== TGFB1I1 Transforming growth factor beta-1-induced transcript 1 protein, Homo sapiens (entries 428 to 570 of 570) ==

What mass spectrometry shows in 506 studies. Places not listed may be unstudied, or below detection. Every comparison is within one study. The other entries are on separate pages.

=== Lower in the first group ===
50 µM forskolin (24 h) vs ethanol solvent control — human KGN granulosa tumor cells — 1.6x (n=3)
differentiation day 1 (24 h) vs proliferating myoblasts (day -1) — immortalized human KM155C25 skeletal muscle satellite cells — 1.6x (n=3)
differentiation day 2 (48 h) vs proliferating myoblasts (day -1) — immortalized human KM155C25 skeletal muscle satellite cells — 1.6x (n=3)
differentiation day 3 (72 h) vs proliferating myoblasts (day -1) — immortalized human KM155C25 skeletal muscle satellite cells — 1.8x (n=3)
differentiation day 4 (96 h) vs proliferating myoblasts (day -1) — immortalized human KM155C25 skeletal muscle satellite cells — 1.7x (n=3)
hepatocellular carcinoma vs intrahepatic cholangiocarcinoma on normal liver — fresh-frozen tumour tissue from patients with liver or bile duct cancers — 2x (n=6)
hepatocellular carcinoma tumor vs matched adjacent non-tumor tissue — liver tissue of hepatocellular carcinoma patients — 3.6x (n=8)
liver metastasis vs normal adjacent colon mucosa — liver tissue of patients with metastatic colorectal cancer vs colon tissue of patients with metastatic colorectal cancer — 2.6x (n=4)
lung tumor vs normal tumor-adjacent tissue — lung tissue of non-small cell lung cancer patients — 1.9x (n=25)
large cell carcinoma vs adenocarcinoma — early-stage non-small cell lung cancer tumours — 1.3x (n=22)
Melbourne Medium vs conventional DMEM, both in 2D culture — human MDA-MB-231 breast cancer cells — 1.6x (n=4)
WEHI-092 (10 µM, 24 h) vs DMSO — human MDA-MB-231 breast cancer cells — 1.7x (n=5)
WEHI-092 (10 µM, 24 h) vs DMSO — human MDA-MB-231 breast cancer cells — 1.5x (n=4)
WEHI-092 (24 h) vs DMSO — human MDA-MB-231 breast cancer cells — 1.7x (n=5)
differentiation medium vs proliferation medium — immortalized human skeletal muscle cells (7304.1 line) in differentiation medium vs immortalized human skeletal muscle cells (7304.1 line) in proliferation medium — 2.1x (n=3)
ALKAL2 with lorlatinib vs ALKAL2 alone, 24 h — human NB1 neuroblastoma cells — 1.5x (n=2)
PRLX-93936 (500 nM, 6 h) vs DMSO — human PANC-1 pancreatic cancer cells — 1.5x (n=2)
PRLX-93936 (500 nM, 10 h) vs DMSO — human PANC-1 pancreatic cancer cells — 1.8x (n=3)
5 uM brequinar (24 h) vs DMSO — human PaTu-8902 pancreatic cancer cells — 1.4x (n=3)
5 uM brequinar (24 h) vs DMSO — human PaTu-8988T pancreatic cancer cells — 1.3x (n=3)
long-term zinc treatment vs untreated — human PC-3 prostate cancer cells — 1.7x (n=3)
palbociclib alone (enlarged) vs palbociclib plus Torin1 for 6 days — human RPE1 cells arrested in G1 with palbociclib — 1.7x (n=3)
enlarged cells vs contact-inhibited cells, both in palbociclib for 6 days — human RPE1 cells arrested in G1 with palbociclib — 1.7x (n=3)
10 µM TCBPA vs DMSO (8 days) — in vitro differentiated human SGBS adipocytes — 1.5x (n=4)
differentiated vs undifferentiated, wild type — human SH-SY5Y neuroblastoma cells — 2.1x (n=3)
differentiation for 10 days vs undifferentiated, wild type — human SH-SY5Y neuroblastoma cells — 3.3x (n=3)
2 days after wounding vs 1 day after wounding — full-thickness skin biopsies from leg wounds of healthy older adults — 1.4x (n=14)
7 days after wounding vs 1 day after wounding — full-thickness skin biopsies from leg wounds of healthy older adults — 1.7x (n=14)
MZ1-resistant vs parental — human SUM159 breast cancer cells — 11x (n=4)
SW620 vs SW480 cells — human SW620 colorectal adenocarcinoma cells vs human SW480 colorectal adenocarcinoma cells — 1.6x (n=3)
laminar shear stress vs static — human umbilical vein endothelial cells (HUVEC) cultured under flow or static conditions — 1.7x (n=4)
laminar vs oscillatory shear stress — human umbilical vein endothelial cells (HUVEC) cultured under flow or static conditions — 1.7x (n=4)
miR-141 overexpression vs scrambled control — human WPMY-1 prostate stromal cells — 1.7x (n=3)

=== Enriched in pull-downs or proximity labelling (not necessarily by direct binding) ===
BirA-YAP pull-down vs BirA empty — streptavidin BioID pull-downs from human LX-2 hepatic stellate cells — 2.1x (n=3)
BirA-TAZ pull-down vs BirA empty — streptavidin BioID pull-downs from human LX-2 hepatic stellate cells — 2.8x (n=3)

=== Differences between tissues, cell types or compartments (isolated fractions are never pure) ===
embryonal carcinoma cells vs foreskin fibroblasts — Homo sapiens — quantified only in Fibroblasts (n=3)
cancer-associated fibroblasts vs cancer cell lines — Homo sapiens — 30x higher (n=3)
P1 subpopulation vs unfractionated bulk sEVs — Homo sapiens cardiac progenitor cells extracellular vesicles — 2.1x higher (n=4)
isolated cerebral vessels vs bulk cortical tissue — cortical brain tissue of healthy adult humans — 26x higher (n=4)
cultured fibroblasts vs cultured keratinocytes — Homo sapiens — 5x higher (n=5)
embryonic stem cells vs foreskin fibroblasts — Homo sapiens — quantified only in Fibroblasts (n=3)
fibroblasts vs iPSCs — Homo sapiens — 8.9x higher (n=3)
foreskin fibroblasts vs H9 embryonic stem cells — Homo sapiens — 6.6x higher (n=3)
foreskin fibroblasts vs HS980 embryonic stem cells — Homo sapiens — 8.1x higher (n=3)
nuclear vs cytoplasmic fraction, mock-infected — Homo sapiens foreskin fibroblasts — 4.1x lower (n=3)
tumor cell regions vs cancer-associated fibroblast regions — Homo sapiens — 9.1x lower (n=3)
hepatic stellate cells vs hepatocytes — Homo sapiens — quantified only in Stellate cells (n=3)
HepG2 cells vs PH5CH hepatocytes — Homo sapiens — 9.2x lower (n=3)
HLE cells vs PH5CH hepatocytes — Homo sapiens — 1.7x higher (n=3)
HUVECs vs iPSCs — Homo sapiens — 55x higher (n=3)
KURAMOCHI vs OVSAHO cells — Homo sapiens — quantified only in KURAMOCHI (n=6)
KURAMOCHI vs NIHOVCAR3 cells — Homo sapiens — quantified only in KURAMOCHI (n=6)
blood vessels vs alveoli — laser-microdissected formalin-fixed paraffin-embedded lung sections from people with idiopathic pulmonary fibrosis — 3.1x higher (n=3)
stroma vs tumor epithelium — Homo sapiens — 5.2x higher (n=15)
tumor cell compartment vs stroma compartment, primary tumor — Homo sapiens — quantified only in Primary stroma (n=12)
fibroblast-like synoviocytes vs mesenchymal stromal cells — Homo sapiens — 3.6x lower (n=5)

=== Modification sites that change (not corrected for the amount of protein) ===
S130 phosphorylation (O43294): 2 µM rosiglitazone vs solvent control — differentiated human SGBS adipocytes at day 12 — 17x lower (n=4)
S130 phosphorylation (O43294): differentiated adipocytes (solvent) vs preadipocytes — differentiated human SGBS adipocytes at day 12 vs human SGBS preadipocytes — 2.9x higher (n=4)
S137 phosphorylation (O43294): hypoxia and glucose deprivation vs normoxia and glucose-replete — human 5637 bladder cancer cells — 1.6x lower (n=3)
S137 phosphorylation (O43294): CT45 siRNA vs control siRNA, untreated — human 59M ovarian cancer cells — 4.1x higher (n=4)
S137 phosphorylation (O43294): CRP-XL (10 µg/ml, 5 min) vs resting — washed blood platelets from healthy adult volunteers — 1.5x higher (n=5)
S137 phosphorylation (O43294): 10% serum (10 min) vs untreated — human DLD-1 cells — 1.8x higher (n=4)
S137 phosphorylation (O43294): advanced heart failure vs non-failing control — left ventricle myocardium of adult humans — 1.7x higher (n=8)
S137 phosphorylation (O43294): monkeypox virus infection (24 h) vs mock — human foreskin fibroblast HFF-1 cells — 2.1x higher (n=5)
S137 phosphorylation (O43294): long-term estrogen-deprived (LTED) vs parental, both serum-starved and unstimulated — human MCF7 breast cancer cells — 8.1x higher (n=3)
S137 phosphorylation (O43294): copanlisib plus subasumstat (24 h) vs vehicle control (24 h) — human pancreatic ductal adenocarcinoma cells — 1.6x higher (n=3)
S137 phosphorylation (O43294): USP7 inhibitor (2 h) vs untreated — human retinal pigment epithelial cells — 1.6x higher (n=3)
S137 phosphorylation (O43294): USP7 inhibitor (4 h) vs untreated — human retinal pigment epithelial cells — 1.7x higher (n=2)
S137 phosphorylation (O43294): okadaic acid vs untreated — human retinal pigment epithelial cells — 1.3x higher (n=3)
S137 phosphorylation (O43294): 2 µM rosiglitazone vs solvent control — differentiated human SGBS adipocytes at day 12 — 4x lower (n=4)
S137 phosphorylation (O43294): SCF (30 min) vs untreated — human skin-derived mast cells cultured from skin — 2.4x higher (n=3)
S137 phosphorylation (O43294): SCF (30 min) vs untreated — human skin-derived mast cells cultured from foreskin tissue — 2.4x higher (n=3)
S137 phosphorylation (O43294): hypoxia and glucose deprivation vs normoxia and glucose-replete — human T24 bladder cancer cells — 1.8x lower (n=3)
S137 phosphorylation (O43294): 10 µM ALGERNON (72 h) vs untreated — human U251 glioblastoma cells — 1.6x higher (n=4)
S140 phosphorylation (O43294): 2 µM rosiglitazone vs solvent control — differentiated human SGBS adipocytes at day 12 — 7x lower (n=4)
S140 phosphorylation (O43294): 10 µM ALGERNON (72 h) vs untreated — human U251 glioblastoma cells — 3.1x higher (n=4)
S141 phosphorylation (O43294): CT45 siRNA vs control siRNA, untreated — human 59M ovarian cancer cells — 4.3x higher (n=4)
S141 phosphorylation (O43294): CT45 siRNA vs control siRNA, carboplatin — human 59M ovarian cancer cells — 2.1x higher (n=4)
S141 phosphorylation (O43294): CRP-XL (10 µg/ml, 5 min) vs resting — washed blood platelets from healthy adult volunteers — 2.8x higher (n=5)
S141 phosphorylation (O43294): 10% serum (10 min) vs untreated — human DLD-1 cells — 1.6x higher (n=4)
S141 phosphorylation (O43294): monkeypox virus infection (24 h) vs mock — human foreskin fibroblast HFF-1 cells — 2.2x higher (n=5)
S141 phosphorylation (O43294): 2 µM rosiglitazone vs solvent control — differentiated human SGBS adipocytes at day 12 — 3.9x lower (n=4)
S141 phosphorylation (O43294): hypoxia and glucose deprivation vs normoxia and glucose-replete — human T24 bladder cancer cells — 2x lower (n=3)
S143 phosphorylation (O43294): CT45 siRNA vs control siRNA, untreated — human 59M ovarian cancer cells — 4.3x higher (n=4)
S143 phosphorylation (O43294): advanced heart failure vs non-failing control — left ventricle myocardium of adult humans — 1.6x higher (n=8)
S143 phosphorylation (O43294): long-term estrogen-deprived (LTED) cells in their own estrogen-free medium vs parental cells in normal medium — human MCF7 breast cancer cells — 23x higher (n=3)
S143 phosphorylation (O43294): DYRK1B-SFB overexpression (doxycycline, 36 h) vs DYRK1B control line — human RPE1 epithelial cells — 1.6x higher (n=2)
S143 phosphorylation (O43294): DYRK1A(WT)-SFB overexpression vs parental — human RPE-1 retinal pigment epithelial cells — 2.3x higher (n=4)
S143 phosphorylation (O43294): kinase-dead DYRK1A(K188R)-SFB vs wild-type DYRK1A-SFB overexpression — human RPE-1 retinal pigment epithelial cells — 3.2x lower (n=4)
S143 phosphorylation (O43294): 2 µM rosiglitazone vs solvent control — differentiated human SGBS adipocytes at day 12 — 4.2x lower (n=4)
S143 phosphorylation (O43294): 10 µM L41 (72 h) vs untreated — human U251 glioblastoma cells — 1.6x lower (n=4)
S143 phosphorylation (O43294): 10 µM ALGERNON (72 h) vs untreated — human U251 glioblastoma cells — 1.7x higher (n=4)
S153 phosphorylation (O43294): 10% serum (10 min) vs untreated — human cardiac myocytes (HCM) in culture — 4.1x higher (n=4)
S164 phosphorylation (O43294): CRP-XL (10 µg/ml, 5 min) vs resting — washed blood platelets from healthy adult volunteers — 10x higher (n=5)
S164 phosphorylation (O43294): 10% serum (10 min) vs untreated — human cardiac myocytes (HCM) in culture — 2.2x higher (n=4)
S164 phosphorylation (O43294): 10% serum (10 min) vs untreated — human HaCaT cells — 13x higher (n=4)
S164 phosphorylation (O43294): DYRK1B-SFB overexpression (doxycycline, 36 h) vs DYRK1B control line — human RPE1 epithelial cells — 2x higher (n=2)
S164 phosphorylation (O43294): DYRK1A(WT)-SFB overexpression vs parental — human RPE-1 retinal pigment epithelial cells — 1.4x higher (n=4)
S164 phosphorylation (O43294): kinase-dead DYRK1A(K188R)-SFB vs wild-type DYRK1A-SFB overexpression — human RPE-1 retinal pigment epithelial cells — 1.8x lower (n=4)
S164 phosphorylation (O43294): 2 µM rosiglitazone vs solvent control — differentiated human SGBS adipocytes at day 12 — 2.3x higher (n=4)
S164 phosphorylation (O43294): differentiated adipocytes (solvent) vs preadipocytes — differentiated human SGBS adipocytes at day 12 vs human SGBS preadipocytes — 8.9x lower (n=4)
S166 phosphorylation (O43294): USP7 inhibitor (2 h) vs untreated — human retinal pigment epithelial cells — 2.6x lower (n=3)
S166 phosphorylation (O43294): USP7 inhibitor (4 h) vs untreated — human retinal pigment epithelial cells — 1.8x lower (n=2)
S166 phosphorylation (O43294): okadaic acid vs untreated — human retinal pigment epithelial cells — 5x higher (n=3)
S166 phosphorylation (O43294): DYRK1A(WT)-SFB overexpression vs parental — human RPE-1 retinal pigment epithelial cells — 1.3x higher (n=4)
S166 phosphorylation (O43294): kinase-dead DYRK1A(K188R)-SFB vs wild-type DYRK1A-SFB overexpression — human RPE-1 retinal pigment epithelial cells — 1.6x lower (n=4)
S186 phosphorylation (O43294): 10% serum (10 min) vs untreated — human DLD-1 cells — 6.8x lower (n=4)
S192 phosphorylation (O43294): CT45 siRNA vs control siRNA, untreated — human 59M ovarian cancer cells — 3.3x higher (n=4)
S192 phosphorylation (O43294): CT45 siRNA vs control siRNA, carboplatin — human 59M ovarian cancer cells — 3.9x higher (n=4)
S192 phosphorylation (O43294): monkeypox virus infection (24 h) vs mock — human foreskin fibroblast HFF-1 cells — 1.9x lower (n=5)
S192 phosphorylation (O43294): 2 µM rosiglitazone vs solvent control — differentiated human SGBS adipocytes at day 12 — 6.1x lower (n=4)
S192 phosphorylation (O43294): LB-100 (4 µM, 12 h) vs untreated — human SW-480 colorectal adenocarcinoma cells — 1.8x higher (n=4)
S192 phosphorylation (O43294): hypoxia and glucose deprivation vs normoxia and glucose-replete — human T24 bladder cancer cells — 2.4x lower (n=3)
S194 phosphorylation (O43294): CT45 siRNA vs control siRNA, untreated — human 59M ovarian cancer cells — 1.7x higher (n=4)
S194 phosphorylation (O43294): CT45 siRNA vs control siRNA, carboplatin — human 59M ovarian cancer cells — 2.1x higher (n=4)
S194 phosphorylation (O43294): CRP-XL (10 µg/ml, 5 min) vs resting — washed blood platelets from healthy adult volunteers — 1.4x lower (n=5)
S194 phosphorylation (O43294): advanced heart failure vs non-failing control — left ventricle myocardium of adult humans — 1.7x higher (n=8)
S194 phosphorylation (O43294): monkeypox virus infection (24 h) vs mock — human foreskin fibroblast HFF-1 cells — 2.7x lower (n=5)
S194 phosphorylation (O43294): 2 µM rosiglitazone vs solvent control — differentiated human SGBS adipocytes at day 12 — 7.1x lower (n=4)
S194 phosphorylation (O43294): 10 µM ALGERNON (72 h) vs untreated — human U251 glioblastoma cells — 1.8x higher (n=4)
S403 phosphorylation (O43294): 10% serum (10 min) vs untreated — human cardiac myocytes (HCM) in culture — 3.8x lower (n=4)
S403 phosphorylation (O43294): monkeypox virus infection (12 h) vs mock — human foreskin fibroblast HFF-1 cells — 1.8x higher (n=5)
S403 phosphorylation (O43294): kinase-dead DYRK1A(K188R)-SFB vs wild-type DYRK1A-SFB overexpression — human RPE-1 retinal pigment epithelial cells — 1.7x lower (n=4)
S403 phosphorylation (O43294): 2 µM rosiglitazone vs solvent control — differentiated human SGBS adipocytes at day 12 — 2.6x lower (n=4)
S403 phosphorylation (O43294): differentiated adipocytes (solvent) vs preadipocytes — differentiated human SGBS adipocytes at day 12 vs human SGBS preadipocytes — 2.5x lower (n=4)
S418 phosphorylation (O43294): differentiated adipocytes (solvent) vs preadipocytes — differentiated human SGBS adipocytes at day 12 vs human SGBS preadipocytes — quantified only in preadipocytes (n=4)
S61 phosphorylation (O43294): 2 µM rosiglitazone vs solvent control — differentiated human SGBS adipocytes at day 12 — 4.8x lower (n=4)
S68 phosphorylation (O43294): 10% serum (10 min) vs untreated — human HaCaT cells — 1.6x lower (n=4)
S68 phosphorylation (O43294): USP7 inhibitor (2 h) vs untreated — human retinal pigment epithelial cells — 1.4x lower (n=3)
S68 phosphorylation (O43294): USP7 inhibitor (4 h) vs untreated — human retinal pigment epithelial cells — 1.4x lower (n=2)
S68 phosphorylation (O43294): differentiated adipocytes (solvent) vs preadipocytes — differentiated human SGBS adipocytes at day 12 vs human SGBS preadipocytes — 2.3x lower (n=4)
S9 phosphorylation (O43294): 2 µM rosiglitazone vs solvent control — differentiated human SGBS adipocytes at day 12 — 1.7x lower (n=4)
S9 phosphorylation (O43294): differentiated adipocytes (solvent) vs preadipocytes — differentiated human SGBS adipocytes at day 12 vs human SGBS preadipocytes — 1.8x higher (n=4)
T188 phosphorylation (O43294): 2 µM rosiglitazone vs solvent control — differentiated human SGBS adipocytes at day 12 — 3.6x lower (n=4)
T199 phosphorylation (O43294): 2 µM rosiglitazone vs solvent control — differentiated human SGBS adipocytes at day 12 — 7.3x lower (n=4)
T33 phosphorylation (O43294): MRTX1257 (24 h) vs DMSO — human NCI-H358 lung cancer cells — 1.6x lower (n=4)
T33 phosphorylation (O43294): advanced heart failure vs non-failing control — left ventricle myocardium of adult humans — 1.5x higher (n=8)
T33 phosphorylation (O43294): 2 µM rosiglitazone vs solvent control — differentiated human SGBS adipocytes at day 12 — 2.1x lower (n=4)
T33 phosphorylation (O43294): 10 µM ALGERNON (72 h) vs untreated — human U251 glioblastoma cells — 2.1x higher (n=4)
Y60 phosphorylation (O43294): osimertinib-resistant AZR3 vs sensitive parental, both DMSO-treated — human H1975 lung adenocarcinoma cells — 6.8x higher (n=3)
Y60 phosphorylation (O43294): osimertinib-resistant AZR4 vs sensitive parental, both DMSO-treated — human H1975 lung adenocarcinoma cells — 2x higher (n=3)
Y60 phosphorylation (O43294): osimertinib-resistant AZR3 vs sensitive parental, both treated with 50 nM osimertinib for 1 h — human H1975 lung adenocarcinoma cells — 3.5x higher (n=3)
Y60 phosphorylation (O43294): monkeypox virus infection (12 h) vs mock — human foreskin fibroblast HFF-1 cells — 2x lower (n=5)